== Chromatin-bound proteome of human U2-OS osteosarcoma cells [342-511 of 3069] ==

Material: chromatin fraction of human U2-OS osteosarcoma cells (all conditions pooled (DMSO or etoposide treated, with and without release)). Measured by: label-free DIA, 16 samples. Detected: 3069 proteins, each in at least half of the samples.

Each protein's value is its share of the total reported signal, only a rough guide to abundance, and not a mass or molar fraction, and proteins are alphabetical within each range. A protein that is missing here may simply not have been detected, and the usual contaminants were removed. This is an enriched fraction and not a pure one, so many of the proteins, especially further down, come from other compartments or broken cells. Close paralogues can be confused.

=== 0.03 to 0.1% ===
- ACTN4 Alpha-actinin-4 [O43707]  usual location: nucleus and cytoplasm
- ATAD2 ATPase family AAA domain-containing protein 2 [Q6PL18]  usual location: nucleus
- ATP5F1B ATP synthase F(1) complex subunit beta, mitochondrial [P06576]  usual location: mitochondrion
- CAPZA1 F-actin-capping protein subunit alpha-1 [P52907]  usual location: cytoplasm and cytoskeleton
- CBX5 Chromobox protein homolog 5 [P45973]  usual location: nucleus and chromosome
- CDC5L Cell division cycle 5-like protein [Q99459]  usual location: nucleus and cytoplasm
- CEBPZ CCAAT/enhancer-binding protein zeta [Q03701]  usual location: nucleus
- CELF1 CUGBP Elav-like family member 1 [Q92879]  usual location: nucleus and cytoplasm
- CIRBP Cold-inducible RNA-binding protein [Q14011]  usual location: nucleus and nucleoplasm
- DDX17 Probable ATP-dependent RNA helicase DDX17 [Q92841]  usual location: nucleus and nucleolus
- DEK Protein DEK [P35659]  usual location: nucleus
- DNTTIP2 Deoxynucleotidyltransferase terminal-interacting protein 2 [Q5QJE6]  usual location: nucleus and nucleolus
- FLOT1 Flotillin-1 [O75955]  usual location: cell membrane and endosome
- HMGN4 High mobility group nucleosome-binding domain-containing protein 4 [O00479]  usual location: nucleus
- HNRNPUL1 Heterogeneous nuclear ribonucleoprotein U-like protein 1 [Q9BUJ2]  usual location: nucleus
- INCENP Inner centromere protein [Q9NQS7]  usual location: nucleus and chromosome
- KIF22 Kinesin-like protein KIF22 [Q14807]  usual location: nucleus and cytoplasm
- KPNB1 Importin subunit beta-1 [Q14974]  usual location: cytoplasm and nucleus
- LAS1L Ribosomal biogenesis protein LAS1L [Q9Y4W2]  usual location: nucleus and nucleolus
- MAK16 Protein MAK16 homolog [Q9BXY0]  usual location: nucleus and nucleolus
- MEAF6 Chromatin modification-related protein MEAF6 [Q9HAF1]  usual location: nucleus and nucleolus
- MISP Mitotic interactor and substrate of PLK1 [Q8IVT2]  usual location: cell junction and focal adhesion
- NOP10 H/ACA ribonucleoprotein complex subunit 3 [Q9NPE3]  usual location: nucleus and nucleolus
- NUP160 Nuclear pore complex protein Nup160 [Q12769]  usual location: nucleus and nuclear pore complex
- POLDIP3 Polymerase delta-interacting protein 3 [Q9BY77]  usual location: nucleus and cytoplasm
- RBMXL1 RNA binding motif protein, X-linked-like-1 [Q96E39]  usual location: nucleus
- RCL1 RNA 3'-terminal phosphate cyclase-like protein [Q9Y2P8]  usual location: nucleus and nucleolus
- RPL18A Large ribosomal subunit protein eL20 [Q02543]  usual location: cytoplasm
- RPL21 Large ribosomal subunit protein eL21 [P46778]  usual location: cytoplasm and cytosol
- RPL28 Large ribosomal subunit protein eL28 [P46779]  usual location: cytoplasm
- RPL32 Large ribosomal subunit protein eL32 [P62910]  usual location: cytoplasm
- RPL9 Large ribosomal subunit protein uL6 [P32969]  usual location: cytoplasm
- RPS27/RPS27L Small ribosomal subunit protein eS27 [P42677]  usual location: cytoplasm and nucleus
- RPS28 Small ribosomal subunit protein eS28 [P62857]  usual location: cytoplasm and cytosol
- RRP1B Ribosomal RNA processing protein 1 homolog B [Q14684]  usual location: nucleus and nucleolus
- RRP7A Ribosomal RNA-processing protein 7 homolog A [Q9Y3A4]  usual location: nucleus and nucleolus
- RUVBL1 RuvB-like 1 [Q9Y265]  usual location: nucleus and nucleoplasm
- SF3A1 Splicing factor 3A subunit 1 [Q15459]  usual location: nucleus
- SRRM2 Serine/arginine repetitive matrix protein 2 [Q9UQ35]  usual location: nucleus
- SSBP1 Single-stranded DNA-binding protein, mitochondrial [Q04837]  usual location: mitochondrion
- STAU1 Double-stranded RNA-binding protein Staufen homolog 1 [O95793]  usual location: cytoplasm and rough endoplasmic reticulum
- STRBP Spermatid perinuclear RNA-binding protein [Q96SI9]  usual location: cytoplasm
- U2AF1 Splicing factor U2AF 35 kDa subunit [Q01081]  usual location: nucleus
- UQCRFS1 Cytochrome b-c1 complex subunit Rieske, mitochondrial [P47985]  usual location: mitochondrion
- USP17L3/USP17L5/USP17L15/… Ubiquitin carboxyl-terminal hydrolase 17-like protein 3 [A6NCW0]  usual location: nucleus and endoplasmic reticulum
- UTP14A U3 small nucleolar RNA-associated protein 14 homolog A [Q9BVJ6]  usual location: nucleus and nucleolus
- UTP6 U3 small nucleolar RNA-associated protein 6 homolog [Q9NYH9]  usual location: nucleus and nucleolus
- YBX1 Y-box-binding protein 1 [P67809]  usual location: cytoplasm and nucleus
- ZNF512 Zinc finger protein 512 [Q96ME7]  usual location: nucleus

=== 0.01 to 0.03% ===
- AAAS Aladin [Q9NRG9]  usual location: nucleus and nuclear pore complex
- AATF Protein AATF [Q9NY61]  usual location: nucleus and nucleolus
- ABLIM1 Actin-binding LIM protein 1 [O14639]  usual location: cytoplasm and cytoskeleton
- ACTL6A Actin-like protein 6A [O96019]  usual location: nucleus
- ANXA2 Annexin A2 [P07355]  usual location: secreted and extracellular space
- APOBEC3C DNA dC->dU-editing enzyme APOBEC-3C [Q9NRW3]  usual location: nucleus and cytoplasm
- ARPC4 Actin-related protein 2/3 complex subunit 4 [P59998]  usual location: cytoplasm and cytoskeleton
- ATAD3A ATPase family AAA domain-containing protein 3A [Q9NVI7]  usual location: mitochondrion
- ATP6V0D1 V-type proton ATPase subunit d 1 [P61421]  usual location: membrane and lysosome
- CBX3 Chromobox protein homolog 3 [Q13185]  usual location: nucleus
- CCDC86 Coiled-coil domain-containing protein 86 [Q9H6F5]  usual location: nucleus and chromosome
- CENPC Centromere protein C [Q03188]  usual location: nucleus and chromosome
- CHD4 Chromodomain-helicase-DNA-binding protein 4 [Q14839]  usual location: nucleus and cytoplasm
- CORO1C Coronin-1C [Q9ULV4]  usual location: cell membrane and cell projection
- COX6B1 Cytochrome c oxidase subunit 6B1 [P14854]  usual location: mitochondrion
- CPSF3 Cleavage and polyadenylation specificity factor subunit 3 [Q9UKF6]  usual location: nucleus
- DDB1 DNA damage-binding protein 1 [Q16531]  usual location: cytoplasm and nucleus
- DDOST Dolichyl-diphosphooligosaccharide--protein glycosyltransferase 48 kDa subunit [P39656]  usual location: endoplasmic reticulum
- DDX52 Probable ATP-dependent RNA helicase DDX52 [Q9Y2R4]  usual location: nucleus and nucleolus
- DNAJC11 DnaJ homolog subfamily C member 11 [Q9NVH1]  usual location: mitochondrion
- DYNLL1 Dynein light chain 1, cytoplasmic [P63167]  usual location: cytoplasm and cytoskeleton
- DYNLL2 Dynein light chain 2, cytoplasmic [Q96FJ2]  usual location: cytoplasm and cytoskeleton
- FLNA Filamin-A [P21333]  usual location: cytoplasm and cell cortex
- FLNC Filamin-C [Q14315]  usual location: cytoplasm and membrane
- FLOT2 Flotillin-2 [Q14254]  usual location: cell membrane and membrane
- FUBP3 Far upstream element-binding protein 3 [Q96I24]  usual location: nucleus
- GHITM Growth hormone-inducible transmembrane protein [Q9H3K2]  usual location: mitochondrion
- GLYR1 Cytokine-like nuclear factor N-PAC [Q49A26]  usual location: nucleus and chromosome
- GNB1 Guanine nucleotide-binding protein G(I)/G(S)/G(T) subunit beta-1 [P62873]
- GPRC5A Retinoic acid-induced protein 3 [Q8NFJ5]  usual location: cell membrane and cytoplasmic vesicle membrane
- HACD3 Very-long-chain (3R)-3-hydroxyacyl-CoA dehydratase 3 [Q9P035]  usual location: endoplasmic reticulum
- HK1 Hexokinase-1 [P19367]  usual location: mitochondrion and cytoplasm
- HSPA1A/HSPA1B Heat shock 70 kDa protein 1A [P0DMV8]  usual location: cytoplasm and nucleus
- LEMD2 LEM domain-containing protein 2 [Q8NC56]  usual location: nucleus and cytoplasm
- LSM4 U6 snRNA-associated Sm-like protein LSm4 [Q9Y4Z0]  usual location: nucleus
- LSM6 U6 snRNA-associated Sm-like protein LSm6 [P62312]  usual location: cytoplasm and nucleus
- LSM8 U6 snRNA-associated Sm-like protein LSm8 [O95777]  usual location: nucleus
- MAGEB2 Melanoma-associated antigen B2 [O15479]
- MTCH1 Mitochondrial carrier homolog 1 [Q9NZJ7]  usual location: mitochondrion
- MTX2 Metaxin-2 [O75431]  usual location: mitochondrion
- MYH9 Myosin-9 [P35579]  usual location: cytoplasm and cytoskeleton
- MYO1B Unconventional myosin-Ib [O43795]
- NCOA5 Nuclear receptor coactivator 5 [Q9HCD5]  usual location: nucleus
- NDUFA9 NADH dehydrogenase [ubiquinone] 1 alpha subcomplex subunit 9, mitochondrial [Q16795]  usual location: mitochondrion
- NDUFB11 NADH dehydrogenase [ubiquinone] 1 beta subcomplex subunit 11, mitochondrial [Q9NX14]  usual location: mitochondrion
- NDUFS3 NADH dehydrogenase [ubiquinone] iron-sulfur protein 3, mitochondrial [O75489]  usual location: mitochondrion
- NGDN Neuroguidin [Q8NEJ9]  usual location: nucleus and nucleolus
- NIP7 60S ribosome subunit biogenesis protein NIP7 homolog [Q9Y221]  usual location: nucleus and nucleolus
- NOL7 U3 small nucleolar RNA-associated protein NOL7 [Q9UMY1]  usual location: nucleus and nucleolus
- NOP14 Nucleolar protein 14 [P78316]  usual location: nucleus and nucleolus
- NRM Nurim [Q8IXM6]  usual location: nucleus
- NUP107 Nuclear pore complex protein Nup107 [P57740]  usual location: nucleus and nuclear pore complex
- NUP133 Nuclear pore complex protein Nup133 [Q8WUM0]  usual location: nucleus and nuclear pore complex
- NUP35 Nucleoporin NUP35 [Q8NFH5]  usual location: nucleus and nuclear pore complex
- NUP37 Nucleoporin Nup37 [Q8NFH4]  usual location: chromosome and centromere
- NUP43 Nucleoporin Nup43 [Q8NFH3]  usual location: chromosome and centromere
- NUP85 Nuclear pore complex protein Nup85 [Q9BW27]  usual location: nucleus and nuclear pore complex
- NUP93 Nuclear pore complex protein Nup93 [Q8N1F7]  usual location: nucleus and nuclear pore complex
- OSTC Oligosaccharyltransferase complex subunit OSTC [Q9NRP0]  usual location: endoplasmic reticulum and membrane
- PAK1IP1 p21-activated protein kinase-interacting protein 1 [Q9NWT1]  usual location: nucleus and nucleolus
- PELP1 Proline-, glutamic acid- and leucine-rich protein 1 [Q8IZL8]  usual location: nucleus and nucleolus
- PHF5A PHD finger-like domain-containing protein 5A [Q7RTV0]  usual location: nucleus
- POLR2A DNA-directed RNA polymerase II subunit RPB1 [P24928]  usual location: nucleus and cytoplasm
- POLR2E DNA-directed RNA polymerases I, II, and III subunit RPABC1 [P19388]  usual location: nucleus and nucleolus
- PPAN Suppressor of SWI4 1 homolog [Q9NQ55]  usual location: nucleus and nucleolus
- PPIH Peptidyl-prolyl cis-trans isomerase H [O43447]  usual location: nucleus and cytoplasm
- PPP1CA Serine/threonine-protein phosphatase PP1-alpha catalytic subunit [P62136]  usual location: cytoplasm and nucleus
- PQBP1 Polyglutamine-binding protein 1 [O60828]  usual location: nucleus and cytoplasmic granule
- PRPF40A Pre-mRNA-processing factor 40 homolog A [O75400]  usual location: nucleus
- PRPF6 Pre-mRNA-processing factor 6 [O94906]  usual location: nucleus and nucleoplasm
- RAC1 Ras-related C3 botulinum toxin substrate 1 [P63000]  usual location: cell membrane and melanosome
- RAE1 mRNA export factor RAE1 [P78406]  usual location: cytoplasm and nucleus
- RANBP2 E3 SUMO-protein ligase RanBP2 [P49792]  usual location: nucleus and nuclear pore complex
- RANGAP1 Ran GTPase-activating protein 1 [P46060]  usual location: cytoplasm and nucleus
- RBM12B RNA-binding protein 12B [Q8IXT5]
- RBM22 Pre-mRNA-splicing factor RBM22 [Q9NW64]  usual location: nucleus and cytoplasm
- RBM25 RNA-binding protein 25 [P49756]  usual location: nucleus and cytoplasm
- RBM28 RNA-binding protein 28 [Q9NW13]  usual location: nucleus and nucleolus
- RBM34 RNA-binding protein 34 [P42696]  usual location: nucleus and nucleolus
- RPL10 Large ribosomal subunit protein uL16 [P27635]  usual location: cytoplasm
- RPL24 Large ribosomal subunit protein eL24 [P83731]  usual location: cytoplasm
- RPL38 Large ribosomal subunit protein eL38 [P63173]  usual location: cytoplasm
- RPLP0 Large ribosomal subunit protein uL10 [P05388]  usual location: nucleus and cytoplasm
- RPLP2 Large ribosomal subunit protein P2 [P05387]
- RPN1 Dolichyl-diphosphooligosaccharide--protein glycosyltransferase subunit 1 [P04843]  usual location: endoplasmic reticulum and melanosome
- RPS12 Small ribosomal subunit protein eS12 [P25398]  usual location: cytoplasm and nucleus
- RPS17 Small ribosomal subunit protein eS17 [P08708]  usual location: cytoplasm and nucleus
- RPS19BP1 Active regulator of SIRT1 [Q86WX3]  usual location: nucleus and nucleolus
- RPS2 Small ribosomal subunit protein uS5 [P15880]  usual location: cytoplasm and nucleus
- RRP15 RRP15-like protein [Q9Y3B9]
- RRP8 Ribosomal RNA-processing protein 8 [O43159]  usual location: nucleus and nucleolus
- RUVBL2 RuvB-like 2 [Q9Y230]  usual location: nucleus and nucleoplasm
- SAFB2 Scaffold attachment factor B2 [Q14151]  usual location: cytoplasm and nucleus
- SF3A2 Splicing factor 3A subunit 2 [Q15428]  usual location: nucleus
- SF3B4 Splicing factor 3B subunit 4 [Q15427]  usual location: nucleus
- SKP1 S-phase kinase-associated protein 1 [P63208]
- SLC25A6 ADP/ATP translocase 3 [P12236]  usual location: mitochondrion and membrane
- SNRPF Small nuclear ribonucleoprotein F [P62306]  usual location: cytoplasm and cytosol
- SRP14 Signal recognition particle 14 kDa protein [P37108]  usual location: cytoplasm
- SSR1 Translocon-associated protein subunit alpha [P43307]  usual location: endoplasmic reticulum
- SSR4 Translocon-associated protein subunit delta [P51571]  usual location: endoplasmic reticulum
- SUMO1 Small ubiquitin-related modifier 1 [P63165]  usual location: nucleus and cytoplasm
- SURF6 Surfeit locus protein 6 [O75683]  usual location: nucleus and nucleoplasm
- TCOF1 Treacle protein [Q13428]  usual location: nucleus and nucleolus
- TEX10 Testis-expressed protein 10 [Q9NXF1]  usual location: nucleus and nucleoplasm
- TNRC18 Trinucleotide repeat-containing gene 18 protein [O15417]
- TOMM20 Mitochondrial import receptor subunit TOM20 homolog [Q15388]  usual location: mitochondrion
- TOMM22 Mitochondrial import receptor subunit TOM22 homolog [Q9NS69]  usual location: mitochondrion
- TPX2 Targeting protein for Xklp2 [Q9ULW0]  usual location: nucleus and cytoplasm
- TSPO Translocator protein [P30536]  usual location: mitochondrion
- U2SURP U2 snRNP-associated SURP motif-containing protein [O15042]  usual location: nucleus
- UBE2I SUMO-conjugating enzyme UBC9 [P63279]  usual location: nucleus and cytoplasm
- UHRF1 E3 ubiquitin-protein ligase UHRF1 [Q96T88]  usual location: nucleus
- UQCRC1 Cytochrome b-c1 complex subunit 1, mitochondrial [P31930]  usual location: mitochondrion
- UQCRC2 Cytochrome b-c1 complex subunit 2, mitochondrial [P22695]  usual location: mitochondrion
- UTP3 Something about silencing protein 10 [Q9NQZ2]  usual location: nucleus and nucleolus
- VAPA Vesicle-associated membrane protein-associated protein A [Q9P0L0]  usual location: endoplasmic reticulum and cell membrane
- WDR18 WD repeat-containing protein 18 [Q9BV38]  usual location: nucleus and nucleolus
- WDR74 WD repeat-containing protein 74 [Q6RFH5]  usual location: nucleus and nucleolus
- XRN2 5'-3' exoribonuclease 2 [Q9H0D6]  usual location: nucleus and nucleolus
- ZC3H11A Zinc finger CCCH domain-containing protein 11A [O75152]  usual location: nucleus